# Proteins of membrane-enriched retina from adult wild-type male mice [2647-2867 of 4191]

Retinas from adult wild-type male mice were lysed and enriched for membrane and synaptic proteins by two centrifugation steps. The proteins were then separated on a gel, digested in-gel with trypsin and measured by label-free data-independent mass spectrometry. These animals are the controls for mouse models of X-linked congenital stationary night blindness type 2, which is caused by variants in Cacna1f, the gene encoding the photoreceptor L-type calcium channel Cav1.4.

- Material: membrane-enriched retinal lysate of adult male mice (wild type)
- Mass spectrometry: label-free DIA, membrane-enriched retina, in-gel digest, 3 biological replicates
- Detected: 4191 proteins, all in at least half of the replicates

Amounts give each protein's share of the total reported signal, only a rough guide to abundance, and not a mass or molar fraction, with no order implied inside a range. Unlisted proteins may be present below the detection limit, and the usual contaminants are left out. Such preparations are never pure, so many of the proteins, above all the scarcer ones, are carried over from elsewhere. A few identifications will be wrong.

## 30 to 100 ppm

| Gene name | Protein id | Protein name | Annotated in |
| --- | --- | --- | --- |
| Aarsd1 | Q3THG9 | Alanyl-tRNA editing protein Aarsd1 | cytoplasm |
| Abhd6 | Q8R2Y0 | Monoacylglycerol lipase ABHD6 | late endosome membrane and lysosome |
| Acss2 | Q9QXG4 | Acetyl-coenzyme A synthetase, cytoplasmic | cytoplasm and cytosol |
| Adcy1 | O88444 | Adenylate cyclase type 1 | membrane and cell membrane |
| Adcy5 | P84309 | Adenylate cyclase type 5 | cell membrane and cell projection |
| Adprs | Q8CG72 | ADP-ribosylhydrolase ARH3 | nucleus and cytoplasm |
| Afg1l | Q3V384 | AFG1-like ATPase | mitochondrion |
| Agap3 | Q8VHH5 | Arf-GAP with GTPase, ANK repeat and PH domain-containing protein 3 | cytoplasm |
| Ahi1 | Q8K3E5 | Jouberin | cytoplasm and cytoskeleton |
| Alg5 | Q9DB25 | Dolichyl-phosphate beta-glucosyltransferase | endoplasmic reticulum |
| Alkbh5 | Q3TSG4 | RNA demethylase ALKBH5 | nucleus |
| Ampd3 | O08739 | AMP deaminase 3 |  |
| Anapc1 | P53995 | Anaphase-promoting complex subunit 1 |  |
| Ap3b1 | Q9Z1T1 | AP-3 complex subunit beta-1 | cytoplasmic vesicle and clathrin-coated vesicle membrane |
| Arf6 | P62331 | ADP-ribosylation factor 6 | cytoplasm and cytosol |
| Arfip2 | Q8K221 | Arfaptin-2 | Golgi |
| Arl13b | Q640N2 | ADP-ribosylation factor-like protein 13B | cell projection and cilium membrane |
| Arxes1/Arxes2 | C0HK79 | Adipocyte-related X-chromosome expressed sequence 1 | endoplasmic reticulum |
| Atp11a | P98197 | Phospholipid-transporting ATPase IH | cell membrane and early endosome |
| Atp6ap2 | Q9CYN9 | Renin receptor | endoplasmic reticulum and lysosome |
| Avl9 | Q80U56 | Late secretory pathway protein AVL9 homolog | recycling endosome and membrane |
| Bcr | Q6PAJ1 | Breakpoint cluster region protein | postsynaptic density and cell projection |
| Blvra | Q9CY64 | Biliverdin reductase A | cytoplasm and cytosol |
| Cacng2 | O88602 | Voltage-dependent calcium channel gamma-2 subunit | membrane and synapse |
| Cacybp | Q9CXW3 | Calcyclin-binding protein | nucleus and cytoplasm |
| Cbarp | Q66L44 | Voltage-dependent calcium channel beta subunit-associated regulatory protein | cytoplasmic vesicle and secretory vesicle |
| Ccnk | O88874 | Cyclin-K | nucleus |
| Cdc37 | Q61081 | Hsp90 co-chaperone Cdc37 | cytoplasm |
| Cdc73 | Q8JZM7 | Parafibromin | nucleus |
| Cdh11 | P55288 | Cadherin-11 | cell membrane |
| Cdh13 | Q9WTR5 | Cadherin-13 | cell membrane and cytoplasm |
| Chchd6 | Q91VN4 | MICOS complex subunit Mic25 | mitochondrion |
| Cnot10 | Q8BH15 | CCR4-NOT transcription complex subunit 10 | cytoplasm and nucleus |
| Coa3 | Q9D2R6 | Cytochrome c oxidase assembly factor 3 homolog, mitochondrial | mitochondrion |
| Col3a1 | P08121 | Collagen alpha-1(III) chain | secreted and extracellular space |
| Copz1 | P61924 | Coatomer subunit zeta-1 | cytoplasm and Golgi |
| Coro7 | Q9D2V7 | Coronin-7 | Golgi and cytoplasmic vesicle |
| Cox7c | P17665 | Cytochrome c oxidase subunit 7C, mitochondrial | mitochondrion |
| Cpq | Q9WVJ3 | Carboxypeptidase Q | endoplasmic reticulum and Golgi |
| Crtac1 | Q8R555 | Cartilage acidic protein 1 | secreted and extracellular space |
| Crybb3 | Q9JJU9 | Beta-crystallin B3 |  |
| Crygd | P04342 | Gamma-crystallin D |  |
| Cryzl2 | Q3UNZ8 | Quinone oxidoreductase-like protein 2 |  |
| Cst3 | P21460 | Cystatin-C | secreted |
| Ctps2 | P70303 | CTP synthase 2 |  |
| Cux1 | P70403 | Protein CASP | Golgi |
| Cygb | Q9CX80 | Cytoglobin | cytoplasm and nucleus |
| Dab2ip | Q3UHC7 | Disabled homolog 2-interacting protein | cytoplasm and cell membrane |
| Dbn1 | Q9QXS6 | Drebrin | cytoplasm and cell projection |
| Ddx18 | Q8K363 | ATP-dependent RNA helicase DDX18 | nucleus and nucleolus |
| Ddx20 | Q9JJY4 | Probable ATP-dependent RNA helicase DDX20 | cytoplasm and nucleus |
| Dlgap1 | Q9D415 | Disks large-associated protein 1 | cell membrane and postsynaptic density |
| Dpp10 | Q6NXK7 | Inactive dipeptidyl peptidase 10 | cell membrane |
| Drg2 | Q9QXB9 | Developmentally-regulated GTP-binding protein 2 | nucleus and cytoplasm |
| Edem3 | Q2HXL6 | ER degradation-enhancing alpha-mannosidase-like protein 3 | endoplasmic reticulum |
| Edf1 | Q9JMG1 | Endothelial differentiation-related factor 1 | cytoplasm and nucleus |
| Eif4e | P63073 | Eukaryotic translation initiation factor 4E | cytoplasm and p-body |
| Exoc4 | O35382 | Exocyst complex component 4 | midbody and midbody ring |
| Exosc6 | Q8BTW3 | Exosome complex component MTR3 | cytoplasm and nucleus |
| Exosc8 | Q9D753 | Exosome complex component RRP43 | cytoplasm and nucleus |
| Fam120b | Q6RI63 | Constitutive coactivator of peroxisome proliferator-activated receptor gamma | nucleus |
| Fam3c | Q91VU0 | Protein FAM3C | secreted and cytoplasmic vesicle |
| Fam98a | Q3TJZ6 | Protein FAM98A |  |
| Fau | P62862 | Ubiquitin-like FUBI-ribosomal protein eS30 fusion protein | nucleus and cytoplasm |
| Fbxo41 | Q6NS60 | F-box only protein 41 |  |
| Fig4 | Q91WF7 | Polyphosphoinositide phosphatase | endosome membrane |
| Fmn2 | Q9JL04 | Formin-2 | cytoplasm and cytoskeleton |
| Frmd5 | Q6P5H6 | FERM domain-containing protein 5 | cell junction and adherens junction |
| Ftsj3 | Q9DBE9 | pre-rRNA 2'-O-ribose RNA methyltransferase FTSJ3 | nucleus and nucleolus |
| Fzd5 | Q9EQD0 | Frizzled-5 | cell membrane and Golgi |
| Gabrb2 | P63137 | Gamma-aminobutyric acid receptor subunit beta-2 | postsynaptic cell membrane and cell membrane |
| Galnt13 | Q8CF93 | Polypeptide N-acetylgalactosaminyltransferase 13 | Golgi |
| Gapvd1 | Q6PAR5 | GTPase-activating protein and VPS9 domain-containing protein 1 | membrane and endosome |
| Ggps1 | Q9WTN0 | Geranylgeranyl pyrophosphate synthase | cytoplasm and perinuclear region |
| Gosr2 | O35166 | Golgi SNAP receptor complex member 2 | Golgi and endoplasmic reticulum |
| Gpc1 | Q9QZF2 | Glypican-1 | cell membrane and endosome |
| Gpsm1 | Q6IR34 | G-protein-signaling modulator 1 | cytoplasm and cytosol |
| Gria3 | Q9Z2W9 | Glutamate receptor 3 | cell membrane and postsynaptic cell membrane |
| Grm7 | Q68ED2 | Metabotropic glutamate receptor 7 | cell membrane |
| Grm8 | P47743 | Metabotropic glutamate receptor 8 | cell membrane |
| Gsk3a | Q2NL51 | Glycogen synthase kinase-3 alpha |  |
| H1-1 | P43275 | Histone H1.1 | nucleus and chromosome |
| Habp4 | Q9JKS5 | Intracellular hyaluronan-binding protein 4 | nucleus and cytoplasm |
| Hcn4 | O70507 | Potassium/sodium hyperpolarization-activated cyclic nucleotide-gated channel 4 | cell membrane |
| Hspa12b | Q9CZJ2 | Heat shock 70 kDa protein 12B |  |
| Hspa2 | P17156 | Heat shock-related 70 kDa protein 2 | cytoplasm and cytoskeleton |
| Hsph1 | Q61699 | Heat shock protein 105 kDa | cytoplasm and nucleus |
| Iap | P03975 | IgE-binding protein |  |
| Iba57 | Q8CAK1 | Iron-sulfur cluster assembly factor IBA57, mitochondrial | mitochondrion |
| Igsf9b | E9PZ19 | Protein turtle homolog B | cell membrane and postsynaptic cell membrane |
| Inpp4b | Q6P1Y8 | Type II inositol 3,4-bisphosphate 4-phosphatase |  |
| Inpp5k | Q8C5L6 | Inositol polyphosphate 5-phosphatase K | endoplasmic reticulum and cytoplasm |
| Ints5 | Q8CHT3 | Integrator complex subunit 5 | nucleus and cytoplasm |
| Isca2 | Q9DCB8 | Iron-sulfur cluster assembly 2 homolog, mitochondrial | mitochondrion |
| Isyna1 | Q9JHU9 | Inositol-3-phosphate synthase 1 | cytoplasm |
| Itpr1 | P11881 | Inositol 1,4,5-trisphosphate-gated calcium channel ITPR1 | endoplasmic reticulum and cytoplasmic vesicle |
| Kcna5 | Q61762 | Potassium voltage-gated channel subfamily A member 5 | cell membrane |
| Kcnc1 | P15388 | Voltage-gated potassium channel KCNC1 | cell membrane and cell projection |
| Keap1 | Q9Z2X8 | Kelch-like ECH-associated protein 1 | cytoplasm and nucleus |
| Kirrel1 | Q80W68 | Kin of IRRE-like protein 1 | cell membrane |
| Kirrel3 | Q8BR86 | Kin of IRRE-like protein 3 | cell membrane and cell projection |
| Ksr1 | Q61097 | Kinase suppressor of Ras 1 | cytoplasm and membrane |
| Lrch1 | P62046 | Leucine-rich repeat and calponin homology domain-containing protein 1 | cytoplasm |
| Lrrc4c | Q8C031 | Leucine-rich repeat-containing protein 4C | postsynaptic cell membrane |
| Lsm8 | Q6ZWM4 | U6 snRNA-associated Sm-like protein LSm8 | nucleus |
| Ltn1 | Q6A009 | E3 ubiquitin-protein ligase listerin | cytoplasm and cytosol |
| Lyst | P97412 | Lysosomal-trafficking regulator | cytoplasm |
| Magi2 | Q9WVQ1 | Membrane-associated guanylate kinase, WW and PDZ domain-containing protein 2 | cytoplasm and late endosome |
| Man1a2 | P39098 | Mannosyl-oligosaccharide 1,2-alpha-mannosidase IB | Golgi |
| Mars2 | Q499X9 | Methionine--tRNA ligase, mitochondrial | mitochondrion |
| Mblac2 | Q8BL86 | Acyl-coenzyme A thioesterase MBLAC2 | endoplasmic reticulum and cell membrane |
| Mcat | Q8R3F5 | Malonyl-CoA-acyl carrier protein transacylase, mitochondrial | mitochondrion |
| Mfap3l | Q9D3X9 | Microfibrillar-associated protein 3-like | cell membrane and nucleus |
| Mfn1 | Q811U4 | Mitofusin-1 | mitochondrion |
| Mfsd4a | Q6PDC8 | Major facilitator superfamily domain-containing protein 4A | membrane |
| Mid1 | O70583 | E3 ubiquitin-protein ligase Midline-1 | cytoplasm and cytoskeleton |
| Mipep | A6H611 | Mitochondrial intermediate peptidase | mitochondrion |
| Mrpl13 | Q9D1P0 | Large ribosomal subunit protein uL13m | mitochondrion |
| Mrpl4 | Q9DCU6 | Large ribosomal subunit protein uL4m | mitochondrion |
| Mrpl44 | Q9CY73 | Large ribosomal subunit protein mL44 | mitochondrion |
| Mrps28 | Q9CY16 | Small ribosomal subunit protein bS1m | mitochondrion |
| Nagk | Q9QZ08 | N-acetyl-D-glucosamine kinase |  |
| Nccrp1 | G3X9C2 | F-box only protein 50 | cytoplasm |
| Ndufa11 | Q9D8B4 | NADH dehydrogenase [ubiquinone] 1 alpha subcomplex subunit 11 | mitochondrion |
| Ndufs5 | Q99LY9 | NADH dehydrogenase [ubiquinone] iron-sulfur protein 5 | mitochondrion |
| Nf2 | P46662 | Merlin | cell membrane and cell projection |
| Nit2 | Q9JHW2 | Omega-amidase NIT2 | cytoplasm |
| Nmnat1 | Q9EPA7 | Nicotinamide/nicotinic acid mononucleotide adenylyltransferase 1 | nucleus and cytoplasm |
| Nop2 | Q922K7 | 28S rRNA (cytosine-C(5))-methyltransferase | nucleus and nucleolus |
| Nrxn1 | Q9CS84 | Neurexin-1 | presynaptic cell membrane |
| Nufip2 | Q5F2E7 | FMR1-interacting protein NUFIP2 | nucleus and cytoplasm |
| Osgep | Q8BWU5 | tRNA N6-adenosine threonylcarbamoyltransferase | cytoplasm and nucleus |
| Oxsm | Q9D404 | 3-oxoacyl-[acyl-carrier-protein] synthase, mitochondrial | mitochondrion |
| Pacsin3 | Q99JB8 | Protein kinase C and casein kinase II substrate protein 3 | cytoplasm and cell membrane |
| Pan3 | Q640Q5 | PAN2-PAN3 deadenylation complex subunit Pan3 | cytoplasm and p-body |
| Pcm1 | Q9R0L6 | Pericentriolar material 1 protein | cytoplasm and cytoskeleton |
| Pde3a | Q9Z0X4 | cGMP-inhibited 3',5'-cyclic phosphodiesterase 3A | membrane and cytoplasm |
| Pde8a | O88502 | High affinity cAMP-specific and IBMX-insensitive 3',5'-cyclic phosphodiesterase 8A |  |
| Pfn1 | P62962 | Profilin-1 | cytoplasm and cytoskeleton |
| Pgm2 | Q7TSV4 | Phosphopentomutase | cytoplasm and cytosol |
| Phkb | Q7TSH2 | Phosphorylase b kinase regulatory subunit beta | cell membrane |
| Pik3c3 | Q6PF93 | Phosphatidylinositol 3-kinase catalytic subunit type 3 | midbody and late endosome |
| Pik3r4 | Q8VD65 | Phosphoinositide 3-kinase regulatory subunit 4 | late endosome and cytoplasmic vesicle |
| Pitpna | P53810 | Phosphatidylinositol transfer protein alpha isoform | cytoplasm and nucleus |
| Plekho2 | Q8K124 | Pleckstrin homology domain-containing family O member 2 |  |
| Pls3 | Q99K51 | Plastin-3 | cytoplasm |
| Pomgnt1 | Q91X88 | Protein O-linked-mannose beta-1,2-N-acetylglucosaminyltransferase 1 | Golgi |
| Ppfia3 | P60469 | Liprin-alpha-3 | cytoplasm and cytoplasmic vesicle |
| Ppil4 | Q9CXG3 | Peptidyl-prolyl cis-trans isomerase-like 4 | nucleus |
| Ppp2r5c | Q60996 | Serine/threonine-protein phosphatase 2A 56 kDa regulatory subunit gamma isoform | nucleus and chromosome |
| Ppt1 | O88531 | Palmitoyl-protein thioesterase 1 | lysosome and secreted |
| Prkce | P16054 | Protein kinase C epsilon type | cytoplasm and cytoskeleton |
| Prxl2b | Q9DB60 | Prostamide/prostaglandin F synthase | cytoplasm and cytosol |
| Psmd9 | Q9CR00 | 26S proteasome non-ATPase regulatory subunit 9 |  |
| Ptdss1 | Q99LH2 | Phosphatidylserine synthase 1 | endoplasmic reticulum |
| Ptprk | P35822 | Receptor-type tyrosine-protein phosphatase kappa | membrane |
| Ptprn2 | P80560 | Receptor-type tyrosine-protein phosphatase N2 | cytoplasmic vesicle and secretory vesicle membrane |
| Rab30 | Q923S9 | Ras-related protein Rab-30 | membrane and Golgi |
| Rab8b | P61028 | Ras-related protein Rab-8B | cell membrane and cytoplasmic vesicle |
| Ranbp3 | Q9CT10 | Ran-binding protein 3 | cytoplasm and nucleus |
| Rasgrf2 | P70392 | Ras-specific guanine nucleotide-releasing factor 2 | cytoplasm and cell membrane |
| Rbm12b2 | Q66JV4 | RNA-binding protein 12B-B |  |
| Rbm26 | Q6NZN0 | RNA-binding protein 26 |  |
| Rbm5 | Q91YE7 | RNA-binding protein 5 | nucleus |
| Rcc2 | Q8BK67 | Protein RCC2 | nucleus and nucleolus |
| Reck | Q9Z0J1 | Reversion-inducing cysteine-rich protein with Kazal motifs | cell membrane |
| Relch | Q148V7 | RAB11-binding protein RELCH | recycling endosome and Golgi |
| Rictor | Q6QI06 | Rapamycin-insensitive companion of mTOR | cell membrane and endoplasmic reticulum |
| Rpl32 | P62911 | Large ribosomal subunit protein eL32 | cytoplasm |
| Rps6ka4 | Q9Z2B9 | Ribosomal protein S6 kinase alpha-4 | nucleus |
| Rps6ka5 | Q8C050 | Ribosomal protein S6 kinase alpha-5 | nucleus |
| Rrs1 | Q9CYH6 | Ribosome biogenesis regulatory protein homolog | nucleus and nucleolus |
| Rsl1d1 | Q8BVY0 | Ribosomal L1 domain-containing protein 1 | nucleus and nucleolus |
| Sec61b | Q9CQS8 | Protein transport protein Sec61 subunit beta | endoplasmic reticulum |
| Sema4b | Q62179 | Semaphorin-4B | membrane |
| Slc17a8 | Q8BFU8 | Vesicular glutamate transporter 3 | cytoplasmic vesicle and secretory vesicle |
| Slc25a24 | Q8BMD8 | Mitochondrial adenyl nucleotide antiporter SLC25A24 | mitochondrion |
| Slc25a36 | Q922G0 | Solute carrier family 25 member 36 | mitochondrion |
| Slc25a42 | Q8R0Y8 | Mitochondrial coenzyme A transporter SLC25A42 | mitochondrion |
| Slc38a1 | Q8K2P7 | Sodium-coupled neutral amino acid symporter 1 | cell membrane |
| Slc7a14 | Q8BXR1 | Solute carrier family 7 member 14 | lysosome |
| Slitrk2 | Q810C0 | SLIT and NTRK-like protein 2 | membrane and cell membrane |
| Slk | O54988 | STE20-like serine/threonine-protein kinase | cytoplasm |
| Smap2 | Q7TN29 | Stromal membrane-associated protein 2 | cytoplasm |
| Spcs2 | Q9CYN2 | Signal peptidase complex subunit 2 | endoplasmic reticulum |
| Sri | Q6P069 | Sorcin | cytoplasm and sarcoplasmic reticulum membrane |
| Srrm1 | Q52KI8 | Serine/arginine repetitive matrix protein 1 | nucleus |
| Stk11ip | Q3TAA7 | Serine/threonine-protein kinase 11-interacting protein | cytoplasm |
| Stx4 | P70452 | Syntaxin-4 | cell membrane and cell projection |
| Stx8 | O88983 | Syntaxin-8 | membrane |
| Supt16h | Q920B9 | FACT complex subunit SPT16 | nucleus and chromosome |
| Syt7 | Q9R0N7 | Synaptotagmin-7 | cell membrane and presynaptic cell membrane |
| Tbc1d10b | Q8BHL3 | TBC1 domain family member 10B | cytoplasm |
| Tenm1 | Q9WTS4 | Teneurin-1 | cell membrane and cytoplasm |
| Thsd7a | Q69ZU6 | Thrombospondin type-1 domain-containing protein 7A | cell membrane and cell projection |
| Timm17b | Q9Z0V7 | Mitochondrial import inner membrane translocase subunit Tim17-B | mitochondrion |
| Timm23 | Q9WTQ8 | Mitochondrial import inner membrane translocase subunit Tim23 | mitochondrion |
| Tmem165 | P52875 | Putative divalent cation/proton antiporter TMEM165 | Golgi |
| Tmem245 | B1AZA5 | Transmembrane protein 245 | membrane |
| Tmem9b | Q9JJR8 | Transmembrane protein 9B | lysosome and early endosome membrane |
| Tnc | Q80YX1 | Tenascin | secreted and extracellular space |
| Tor1aip1 | Q921T2 | Torsin-1A-interacting protein 1 | nucleus |
| Trim2 | Q9ESN6 | Tripartite motif-containing protein 2 | cytoplasm |
| Trim25 | Q61510 | E3 ubiquitin/ISG15 ligase TRIM25 | cytoplasm and stress granule |
| Trrap | Q80YV3 | Transformation/transcription domain-associated protein | nucleus |
| Uba3 | Q8C878 | NEDD8-activating enzyme E1 catalytic subunit |  |
| Ubr5 | Q80TP3 | E3 ubiquitin-protein ligase UBR5 | nucleus and cytoplasm |
| Ufc1 | Q9CR09 | Ubiquitin-fold modifier-conjugating enzyme 1 |  |
| Unc13a | Q4KUS2 | Protein unc-13 homolog A | cytoplasm and cell membrane |
| Uqcc1 | Q9CWU6 | Ubiquinol-cytochrome c reductase complex assembly factor 1 | mitochondrion and cytoplasmic vesicle |
| Vars2 | Q3U2A8 | Valine--tRNA ligase, mitochondrial | mitochondrion |
| Vezt | Q3ZK22 | Vezatin | cell membrane and cell projection |
| Vldlr | P98156 | Very low-density lipoprotein receptor | membrane and clathrin-coated pit |
| Vps33a | Q9D2N9 | Vacuolar protein sorting-associated protein 33A | cytoplasmic vesicle and late endosome membrane |
| Vps39 | Q8R5L3 | Vam6/Vps39-like protein | cytoplasm and lysosome |
| Washc5 | Q8C2E7 | WASH complex subunit 5 | cytoplasm and cytosol |
| Wdcp | Q6NV72 | WD repeat and coiled-coil-containing protein |  |
| Wdr37 | Q8CBE3 | WD repeat-containing protein 37 | cytoplasm and nucleus |
| Wdr91 | Q7TMQ7 | WD repeat-containing protein 91 | early endosome membrane and late endosome membrane |
| Xpo5 | Q924C1 | Exportin-5 | nucleus and cytoplasm |
| Zdhhc5 | Q8VDZ4 | Palmitoyltransferase ZDHHC5 | cell membrane |